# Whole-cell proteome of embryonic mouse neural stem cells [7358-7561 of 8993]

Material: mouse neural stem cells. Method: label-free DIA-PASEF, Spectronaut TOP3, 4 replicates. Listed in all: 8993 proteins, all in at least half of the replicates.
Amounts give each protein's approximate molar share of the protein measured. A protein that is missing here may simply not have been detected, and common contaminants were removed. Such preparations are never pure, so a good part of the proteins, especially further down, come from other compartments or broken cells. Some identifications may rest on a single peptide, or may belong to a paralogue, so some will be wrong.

Nuak1 (NUAK family SNF1-like kinase 1): 8.8 ppm, known location: nucleus and cytoplasm; Syk (Tyrosine-protein kinase SYK): 8.8 ppm, known location: cell membrane and cytoplasm; Stk10 (Serine/threonine-protein kinase 10): 8.8 ppm, known location: cell membrane; Snrnp25 (U11/U12 small nuclear ribonucleoprotein 25 kDa protein): 8.8 ppm, known location: nucleus; Tspyl5 (Testis-specific Y-encoded-like protein 5): 8.7 ppm; Cd44 (CD44 antigen): 8.7 ppm, known location: cell membrane and cell projection; Chst3 (Carbohydrate sulfotransferase 3): 8.7 ppm, known location: Golgi; Mrm3 (rRNA methyltransferase 3, mitochondrial): 8.7 ppm, known location: mitochondrion.
Slc9a1 (Sodium/hydrogen exchanger 1): 8.7 ppm, known location: cell membrane and basolateral cell membrane; Cenpb (Major centromere autoantigen B): 8.7 ppm, known location: nucleus and chromosome; Scube3 (Signal peptide, CUB and EGF-like domain-containing protein 3): 8.7 ppm, known location: secreted and cell surface; Dock9 (Dedicator of cytokinesis protein 9): 8.7 ppm, known location: endomembrane system; Plekha8 (Pleckstrin homology domain-containing family A member 8): 8.7 ppm, known location: Golgi and membrane; Lipt1 (Lipoyl amidotransferase LIPT1, mitochondrial): 8.7 ppm, known location: mitochondrion; Fbxl3 (F-box/LRR-repeat protein 3): 8.7 ppm, known location: nucleus and cytoplasm; Urgcp (Up-regulator of cell proliferation): 8.7 ppm, known location: cytoplasm and nucleus.
Flvcr1 (Choline/ethanolamine transporter FLVCR1): 8.7 ppm, known location: cell membrane and mitochondrion; Fbf1 (Fas-binding factor 1): 8.7 ppm, known location: cytoplasm and cytoskeleton; Tbc1d14 (TBC1 domain family member 14): 8.7 ppm, known location: Golgi; Znf12 (Zinc finger protein 12): 8.7 ppm, known location: nucleus; Sirt6 (NAD-dependent protein deacylase sirtuin-6): 8.7 ppm, known location: nucleus and chromosome; P33monox (Putative monooxygenase p33MONOX): 8.7 ppm, known location: cytoplasm; Ankrd27 (Ankyrin repeat domain-containing protein 27): 8.7 ppm, known location: early endosome and late endosome; Cox4i2 (Cytochrome c oxidase subunit 4 isoform 2, mitochondrial): 8.7 ppm, known location: mitochondrion.
Rbm41 (RNA-binding protein 41): 8.7 ppm; Kdm1b (Lysine-specific histone demethylase 1B): 8.6 ppm, known location: nucleus and chromosome; Yeats2 (YEATS domain-containing protein 2): 8.6 ppm, known location: nucleus; Armc5 (Armadillo repeat-containing protein 5): 8.6 ppm, known location: nucleus and chromosome; Micall2 (MICAL-like protein 2): 8.6 ppm, known location: cell membrane and cell junction; Arhgef25 (Rho guanine nucleotide exchange factor 25): 8.6 ppm, known location: cytoplasm and myofibril; Slc30a5 (Proton-coupled zinc antiporter SLC30A5): 8.6 ppm, known location: Golgi and cytoplasmic vesicle; Aldh1l2 (Mitochondrial 10-formyltetrahydrofolate dehydrogenase): 8.6 ppm, known location: mitochondrion.
Fundc1 (FUN14 domain-containing protein 1): 8.6 ppm, known location: mitochondrion; Rps6ka2 (Ribosomal protein S6 kinase alpha-2): 8.6 ppm, known location: nucleus and cytoplasm; Atf7 (Cyclic AMP-dependent transcription factor ATF-7): 8.6 ppm, known location: nucleus and nucleoplasm; Extl3 (Exostosin-like 3): 8.6 ppm, known location: endoplasmic reticulum and Golgi; Robo1 (Roundabout homolog 1): 8.6 ppm, known location: cell membrane and cell projection; Znf569 (Zinc finger protein 569): 8.6 ppm, known location: nucleus; Cyp2e1 (Cytochrome P450 2E1): 8.6 ppm, known location: endoplasmic reticulum and microsome membrane; Fam111a (Serine protease FAM111A): 8.6 ppm, known location: nucleus and chromosome.
Kat2b (Histone acetyltransferase KAT2B): 8.6 ppm, known location: nucleus and cytoplasm; Scn5a (Sodium channel protein type 5 subunit alpha): 8.6 ppm, seen in 3 of 4, known location: cell membrane and cytoplasm; Pkp1 (Plakophilin-1): 8.6 ppm, known location: nucleus and cytoplasm; Rmnd1 (Required for meiotic nuclear division protein 1 homolog): 8.6 ppm, known location: mitochondrion; Itprid2 (Protein ITPRID2): 8.6 ppm, known location: cytoplasm; St18 (Suppression of tumorigenicity 18 protein): 8.6 ppm, known location: nucleus; Foxm1 (Forkhead box protein M1): 8.6 ppm, known location: nucleus; Abhd17c (Alpha/beta hydrolase domain-containing protein 17C): 8.6 ppm, known location: recycling endosome membrane and cell projection.
Zxdc (Zinc finger protein ZXDC): 8.5 ppm, known location: nucleus; Katnip (Katanin-interacting protein): 8.5 ppm, known location: cytoplasm and cytoskeleton; Rfx2 (DNA-binding protein RFX2): 8.5 ppm, known location: nucleus and cytoplasm; Airim (AFG2-interacting ribosome maturation factor): 8.5 ppm, known location: nucleus and cytoplasm; Mgat5b (Alpha-1,6-mannosylglycoprotein 6-beta-N-acetylglucosaminyltransferase B): 8.5 ppm, known location: Golgi; Setd5 (Histone-lysine N-methyltransferase SETD5): 8.5 ppm, known location: nucleus and chromosome; Hexb (Beta-hexosaminidase subunit beta): 8.5 ppm, known location: lysosome and cytoplasmic vesicle; Plag1 (Zinc finger protein PLAG1): 8.5 ppm, seen in 3 of 4, known location: nucleus.
Cadps2 (Calcium-dependent secretion activator 2): 8.5 ppm, known location: cytoplasmic vesicle membrane and synapse; Slc33a1 (Acetyl-coenzyme A transporter 1): 8.5 ppm, known location: endoplasmic reticulum; Slitrk5 (SLIT and NTRK-like protein 5): 8.5 ppm, known location: membrane; Cast (Calpastatin): 8.5 ppm; Klhl17 (Kelch-like protein 17): 8.5 ppm, known location: postsynaptic density and synapse; Q8K207 (Uncharacterized protein C1orf21 homolog): 8.5 ppm; Wdr59 (GATOR2 complex protein WDR59): 8.5 ppm, known location: lysosome; Cfap65 (Cilia- and flagella-associated protein 65): 8.5 ppm, seen in 2 of 4, known location: cell projection and cilium.
Surf1 (Surfeit locus protein 1): 8.5 ppm, known location: mitochondrion; Gpx3 (Glutathione peroxidase 3): 8.5 ppm, known location: secreted; Tradd (Tumor necrosis factor receptor type 1-associated DEATH domain protein): 8.5 ppm, known location: nucleus and cytoplasm; Tab3 (TGF-beta-activated kinase 1 and MAP3K7-binding protein 3): 8.5 ppm; Spop (Speckle-type POZ protein): 8.5 ppm, known location: nucleus; Podxl2 (Podocalyxin-like protein 2): 8.5 ppm, known location: membrane; Styx (Serine/threonine/tyrosine-interacting protein): 8.5 ppm, known location: nucleus and cytoplasm; Cep70 (Centrosomal protein of 70 kDa): 8.5 ppm, known location: cytoplasm and cytoskeleton.
Tmed8 (Protein TMED8): 8.5 ppm; Smurf2 (E3 ubiquitin-protein ligase SMURF2): 8.5 ppm, known location: nucleus and cytoplasm; Nherf2 (Na(+)/H(+) exchange regulatory cofactor NHE-RF2): 8.5 ppm, known location: endomembrane system and nucleus; Depdc1b (DEP domain-containing protein 1B): 8.4 ppm, seen in 3 of 4; Lca5 (Lebercilin): 8.4 ppm, known location: cytoplasm and cytoskeleton; Sez6l2 (Seizure 6-like protein 2): 8.4 ppm, known location: cell membrane and endoplasmic reticulum; Rims3 (Regulating synaptic membrane exocytosis protein 3): 8.4 ppm, seen in 3 of 4, known location: synapse; Mllt11 (Protein AF1q): 8.4 ppm, seen in 3 of 4, known location: nucleus and cytoplasm.
Fut10 (GDP-fucose protein O-fucosyltransferase 3): 8.4 ppm, known location: endoplasmic reticulum; Pou2f1 (POU domain, class 2, transcription factor 1): 8.4 ppm, known location: nucleus; Syn3 (Synapsin-3): 8.4 ppm, known location: cytoplasmic vesicle and secretory vesicle; H2-D1 (H-2 class I histocompatibility antigen, D-B alpha chain): 8.4 ppm, known location: membrane; Gtf2h1 (General transcription factor IIH subunit 1): 8.4 ppm, known location: nucleus; Fam204a (Protein FAM204A): 8.4 ppm; Rps6kc1 (Ribosomal protein S6 kinase delta-1): 8.4 ppm, known location: cytoplasm and membrane; Ntaq1 (Protein N-terminal glutamine amidohydrolase): 8.4 ppm, known location: cytoplasm and cytosol.
Tpcn1 (Two pore calcium channel protein 1): 8.4 ppm, known location: lysosome and endosome membrane; Stx2 (Syntaxin-2): 8.4 ppm, known location: membrane; Rad9a (Cell cycle checkpoint control protein RAD9A): 8.4 ppm, known location: nucleus; Satb1 (DNA-binding protein SATB1): 8.4 ppm, known location: nucleus and pml body; Btbd1 (BTB/POZ domain-containing protein 1): 8.4 ppm, known location: cytoplasm; Mdm1 (Nuclear protein MDM1): 8.4 ppm, known location: nucleus and cytoplasm; Thbs3 (Thrombospondin-3): 8.4 ppm; Cav2 (Caveolin-2): 8.4 ppm, seen in 2 of 4, known location: nucleus and cytoplasm.
Fgf17 (Fibroblast growth factor 17): 8.4 ppm, known location: secreted; Slc2a4 (Solute carrier family 2, facilitated glucose transporter member 4): 8.4 ppm, seen in 3 of 4, known location: cell membrane and endomembrane system; Mylk (Myosin light chain kinase, smooth muscle): 8.4 ppm, known location: cytoplasm and cell projection; Lpl (Lipoprotein lipase): 8.4 ppm, known location: cell membrane and secreted; Znf451 (E3 SUMO-protein ligase ZNF451): 8.4 ppm, known location: nucleus and pml body; Cdkn2c (Cyclin-dependent kinase 4 inhibitor C): 8.4 ppm; Rest (RE1-silencing transcription factor): 8.4 ppm, seen in 3 of 4, known location: nucleus and cytoplasm; Mllt10 (Protein AF-10): 8.4 ppm, known location: nucleus.
Hspa1b (Heat shock 70 kDa protein 1B): 8.4 ppm, known location: cytoplasm and cytoskeleton; Alyref2 (Aly/REF export factor 2): 8.4 ppm, known location: nucleus and cytoplasm; Ttc7b (Tetratricopeptide repeat protein 7B): 8.4 ppm, known location: cytoplasm and cytosol; Gas8 (Dynein regulatory complex subunit 4): 8.3 ppm, known location: cytoplasm and cytoskeleton; Etv3 (ETS translocation variant 3): 8.3 ppm, known location: nucleus; Cd82 (CD82 antigen): 8.3 ppm, known location: cell membrane and cytoplasmic vesicle; Acvr2b (Activin receptor type-2B): 8.3 ppm, known location: cell membrane; Lrp8 (Low-density lipoprotein receptor-related protein 8): 8.3 ppm, known location: cell membrane and secreted.
Lbh (Protein LBH): 8.3 ppm, known location: nucleus and cytoplasm; Yju2b (Probable splicing factor YJU2B): 8.3 ppm, known location: nucleus; Cdc42ep1 (Cdc42 effector protein 1): 8.3 ppm, known location: endomembrane system and cytoplasm; Igf2 (Insulin-like growth factor 2): 8.3 ppm, known location: secreted; Znf235 (Zinc finger protein 235): 8.3 ppm, known location: nucleus; Ube2w (Ubiquitin-conjugating enzyme E2 W): 8.3 ppm, known location: nucleus; Chid1 (Chitinase domain-containing protein 1): 8.3 ppm, known location: secreted and lysosome; Smo (Protein smoothened): 8.3 ppm, known location: cell membrane and cell projection.
Pacrgl (PACRG-like protein): 8.3 ppm; St3gal3 (CMP-N-acetylneuraminate-beta-1,4-galactoside alpha-2,3-sialyltransferase): 8.3 ppm, known location: membrane and Golgi; Zfp120 (Zinc finger protein 120): 8.3 ppm, known location: nucleus; Heg1 (Protein HEG homolog 1): 8.3 ppm, known location: cell membrane and cell junction; Dnajc6 (Auxilin): 8.3 ppm, known location: cytoplasmic vesicle and clathrin-coated vesicle; Haghl (Hydroxyacylglutathione hydrolase-like protein): 8.3 ppm; Mrpl33 (Large ribosomal subunit protein bL33m): 8.3 ppm, known location: mitochondrion; Rusc2 (AP-4 complex accessory subunit RUSC2): 8.3 ppm, known location: cytoplasm and cytosol.
Tube1 (Tubulin epsilon chain): 8.3 ppm, known location: cytoplasm and cytoskeleton; Kit (Mast/stem cell growth factor receptor Kit): 8.3 ppm, known location: cell membrane and cytoplasm; Ddt (D-dopachrome decarboxylase): 8.3 ppm, known location: cytoplasm; Tfpi (Tissue factor pathway inhibitor): 8.2 ppm, known location: secreted; E2f6 (Transcription factor E2F6): 8.2 ppm, known location: nucleus; Gtf3a (Transcription factor IIIA): 8.2 ppm, known location: nucleus; Fcho1 (F-BAR domain only protein 1): 8.2 ppm, known location: membrane and clathrin-coated pit; Lrrc46 (Leucine-rich repeat-containing protein 46): 8.2 ppm, seen in 3 of 4, known location: cell projection and cilium.
Tchp (Trichoplein keratin filament-binding protein): 8.2 ppm, known location: cytoplasm and cytoskeleton; Ttbk1 (Tau-tubulin kinase 1): 8.2 ppm, known location: cytoplasm; Rundc3a (RUN domain-containing protein 3A): 8.2 ppm; Nudt8 (Mitochondrial coenzyme A diphosphatase NUDT8): 8.2 ppm, known location: mitochondrion; Arhgap42 (Rho GTPase-activating protein 42): 8.2 ppm; Them4 (Acyl-coenzyme A thioesterase THEM4): 8.2 ppm, known location: cell membrane and cell projection; Fut9 (4-galactosyl-N-acetylglucosaminide 3-alpha-L-fucosyltransferase 9): 8.2 ppm, known location: Golgi; Actl6b (Actin-like protein 6B): 8.2 ppm, known location: nucleus.
Bub1 (Mitotic checkpoint serine/threonine-protein kinase BUB1): 8.2 ppm, known location: nucleus and chromosome; Rgcc (Regulator of cell cycle RGCC): 8.2 ppm, known location: cytoplasm and nucleus; Jmjd4 (2-oxoglutarate and iron-dependent oxygenase JMJD4): 8.2 ppm, known location: cytoplasm; Ssx2ip (Afadin- and alpha-actinin-binding protein): 8.2 ppm, known location: cell junction and adherens junction; Mks1 (Tectonic-like complex member MKS1): 8.2 ppm, known location: cytoplasm and cytoskeleton; Hsd17b11 (Estradiol 17-beta-dehydrogenase 11): 8.2 ppm, known location: endoplasmic reticulum and lipid droplet; Myorg (Myogenesis-regulating glycosidase): 8.2 ppm, known location: nucleus and endoplasmic reticulum; Caskin1 (Caskin-1): 8.2 ppm, known location: cytoplasm.
Sipa1l3 (Signal-induced proliferation-associated 1-like protein 3): 8.2 ppm, known location: apical cell membrane; Cep83 (Centrosomal protein of 83 kDa): 8.2 ppm, known location: cytoplasm and cytoskeleton; Pdss2 (All trans-polyprenyl-diphosphate synthase PDSS2): 8.1 ppm, known location: mitochondrion; Map3k20 (Mitogen-activated protein kinase kinase kinase 20): 8.1 ppm, known location: cytoplasm and nucleus; Rnf146 (E3 ubiquitin-protein ligase RNF146): 8.1 ppm, known location: cytoplasm and cytosol; Gnptg (N-acetylglucosamine-1-phosphotransferase subunit gamma): 8.1 ppm, known location: secreted and Golgi; Pgap3 (GPI-specific phospholipase A2-like PGAP3): 8.1 ppm, known location: Golgi; Cenpm (Centromere protein M): 8.1 ppm, known location: nucleus and cytoplasm.
Znf354c (Zinc finger protein 354C): 8.1 ppm, known location: nucleus and cytoplasm; Xirp1 (Xin actin-binding repeat-containing protein 1): 8.1 ppm, seen in 2 of 4, known location: cell junction and adherens junction; Brip1 (Fanconi anemia group J protein homolog): 8.1 ppm, known location: nucleus and cytoplasm; Gzf1 (GDNF-inducible zinc finger protein 1): 8.1 ppm, known location: nucleus and cytoplasm; Btrc (F-box/WD repeat-containing protein 1A): 8.1 ppm, known location: cytoplasm and nucleus; Cacnb3 (Voltage-dependent L-type calcium channel subunit beta-3): 8.1 ppm, known location: cytoplasm; Zgrf1 (5'-3' DNA helicase ZGRF1): 8.1 ppm, known location: nucleus; Eef1akmt4 (EEF1A lysine methyltransferase 4): 8.1 ppm.
Pign (GPI ethanolamine phosphate transferase 1): 8.1 ppm, known location: endoplasmic reticulum; Ulk1 (Serine/threonine-protein kinase ULK1): 8.1 ppm, known location: cytoplasm and cytosol; Man2b2 (Epididymis-specific alpha-mannosidase): 8.1 ppm, known location: secreted; Cacnb1 (Voltage-dependent L-type calcium channel subunit beta-1): 8.1 ppm, known location: cell membrane and sarcolemma; Usp21 (Ubiquitin carboxyl-terminal hydrolase 21): 8.1 ppm, known location: cytoplasm and nucleus; Sox12 (Transcription factor SOX-12): 8.1 ppm, known location: nucleus; Endod1 (Endonuclease domain-containing 1 protein): 8.1 ppm, known location: secreted; Atp2b2 (Plasma membrane calcium-transporting ATPase 2): 8.1 ppm, known location: cell membrane and apical cell membrane.
Asb4 (Ankyrin repeat and SOCS box protein 4): 8.1 ppm, known location: cytoplasm; Myo19 (Unconventional myosin-XIX): 8.1 ppm, known location: mitochondrion and cytoplasm; Bbs9 (Protein PTHB1): 8.1 ppm, known location: cell projection and cilium membrane; Phc3 (Polyhomeotic-like protein 3): 8.1 ppm, known location: nucleus; Hap1 (Huntingtin-associated protein 1): 8 ppm, known location: cytoplasm and presynapse; Trim46 (Tripartite motif-containing protein 46): 8 ppm, known location: cell projection and axon; Shtn1 (Shootin-1): 8 ppm, known location: perikaryon and cell projection; Blzf1 (Golgin-45): 8 ppm, known location: Golgi.
Ap3m2 (AP-3 complex subunit mu-2): 8 ppm, known location: Golgi and cytoplasmic vesicle membrane; Akr1d1 (Aldo-keto reductase family 1 member D1): 8 ppm, known location: cytoplasm; Prdm11 (PR domain-containing protein 11): 8 ppm, known location: nucleus and cytoplasm; Oip5 (Protein Mis18-beta): 8 ppm, known location: nucleus and chromosome; Twnk (Twinkle mtDNA helicase): 8 ppm, known location: mitochondrion; Rnf26 (E3 ubiquitin-protein ligase RNF26): 8 ppm, known location: endoplasmic reticulum; Vash2 (Tubulinyl-Tyr carboxypeptidase 2): 8 ppm, known location: cytoplasm and secreted; Vps9d1 (VPS9 domain-containing protein 1): 8 ppm.
Cenpt (Centromere protein T): 8 ppm, known location: nucleus and chromosome; Dus2 (tRNA-dihydrouridine(20) synthase [NAD(P)+]-like): 8 ppm, known location: cytoplasm and endoplasmic reticulum; Plekha1 (Pleckstrin homology domain-containing family A member 1): 8 ppm, known location: cytoplasm and cell membrane; Tnk2 (Activated CDC42 kinase 1): 8 ppm, known location: cell membrane and nucleus; Igsf9 (Protein turtle homolog A): 8 ppm, known location: cell membrane and synapse; Mterf2 (Transcription termination factor 2, mitochondrial): 8 ppm, known location: mitochondrion; Flrt2 (Leucine-rich repeat transmembrane protein FLRT2): 8 ppm, known location: cell membrane and endoplasmic reticulum; Fnip2 (Folliculin-interacting protein 2): 8 ppm, known location: lysosome and cytoplasm.
Kif26a (Kinesin-like protein KIF26A): 8 ppm, known location: cytoplasm and cytoskeleton; Uimc1 (BRCA1-A complex subunit RAP80): 8 ppm, known location: nucleus; Kel (Kell blood group glycoprotein homolog): 8 ppm, known location: cell membrane; Epb41l4a (Band 4.1-like protein 4A): 7.9 ppm, known location: cytoplasm and cytoskeleton.